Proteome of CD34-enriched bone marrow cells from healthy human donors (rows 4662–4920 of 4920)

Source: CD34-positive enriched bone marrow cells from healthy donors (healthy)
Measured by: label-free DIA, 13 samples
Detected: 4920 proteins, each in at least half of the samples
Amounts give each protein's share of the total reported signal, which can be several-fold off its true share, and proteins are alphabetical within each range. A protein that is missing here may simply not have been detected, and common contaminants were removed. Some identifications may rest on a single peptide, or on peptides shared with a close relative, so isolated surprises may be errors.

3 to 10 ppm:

AAK1
ABCC1
ABR
ABRAXAS1
ADAM17
ALG12
ANAPC2
AP5M1
AP5Z1
ARFGEF2
ARFIP2
ARHGAP26
B3GALT6
BCKDK
CACNA2D1
CAMK2G
CARD8
CASP7
CCDC82
CCM2
CDC123
CDK8
CGREF1
CKAP2
CLK2
CLYBL
CNBP
COG8
CRYM
CYB5R4
DCTN4
DDA1
DDAH1
DDX55
DDX59
DDX60
DENND1A
DENND4A
DGAT1
DHRS7B
DICER1
DIP2B
DOP1B
DPY19L1
DUSP12
ECSIT
EFR3A
ELP2
EMSY
ERCC5
ERICH1
ESF1
ESS2
FAM118A
FAM120B
FAM169A
FAR1
FASTKD5
FGD2
FLAD1
FOXJ3
FUCA2
FUT8
FYCO1
GALNS
GAS7
GOLGA5
GPATCH1
GPATCH11
GPR107
GPR89A/GPR89B
GTPBP10
HAUS3
HAUS6
HAUS8
HELZ
HERC2
HERPUD1
HIP1R
HPS3
HSCB
ICAM1
ICAM2
IFIT1
IFIT5
IFT122
INTS10
INTS2
IPO13
IRAK1
IRF2BPL
ISG20
ITFG1
ITM2B
KATNA1
KCMF1
KDM6A
KMT2A
LPCAT4
LUZP1
LYST
MADD
MAN1B1
MARVELD1
MAU2
MED27
MED9
METTL15
METTL2B
MGA
MGME1
MLLT11
MORC2
MYEF2
NCAPD3
NDC1
NDUFAF6
NUDT18
NUDT9
ODR4
OGFRL1
OPTN
ORC4
PADI2
PAG1
PAWR
PDCL
PEX16
PEX5
PGM2L1
PGS1
PI4KB
PIGN
PIP4K2C
POGK
POLE4
POLG
POLR3B
PPFIA1
PRKD3
PTPN18
PTPRCAP
QPRT
RABGGTA
RABGGTB
RALGAPA2
RAPGEF6
RILP
RMND5A
RNASEL
RNF170
RPL37
RPP25
RRAS
RYBP
SCFD2
SDR39U1
SENP1
SEPHS2
SETD2
SIGIRR
SINHCAF
SLAIN2
SLC38A10
SLC9A1
SLC9A6
SLMAP
SLU7
SMG8
SMPDL3B
SRCAP
SS18L2
SSNA1
STEAP3
STEEP1
STK17B
STX16
STX17
SUN1
TAF7
TATDN3
TCF4
TFAP4
TFB2M
THADA
TIMM10B
TIMM23
TJP2
TMEM209
TMEM38B
TMF1
TOMM40L
TRIP11
TRMT11
TSC2
TSC22D2
TSEN34
TTC33
TYK2
UBE2Q1
UCKL1
UMAD1
VPS50
WARS2
WBP4
WDR76
WRN
ZFYVE16
ZGPAT
ZNF451
ZNF512B
ZWILCH

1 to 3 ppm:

ADCY7
AKAP1
ANGPTL3
ANKHD1-EIF4EBP3
ARMH3
AVL9
BRAF
BTD
CCNL2
CRACR2A
DOCK7
EIF2AK4
ENGASE
FBXO6
GAB1
GCFC2
INCENP
INTS15
JAK1
KIF20B
LETMD1
LGALSL
MCUB
MEAK7
MED31
MEIS1
OFD1
ORMDL1
PCBP3
PEX13
PJA2
PXK
RAVER2
RFK
RICTOR
SLC26A2
SUPT7L
TAF2
TNKS1BP1
TUBGCP4
TUBGCP5
WASH6P
ZBTB9
ZC3H8
ZNF800

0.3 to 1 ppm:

TMEM39A
TRAPPC9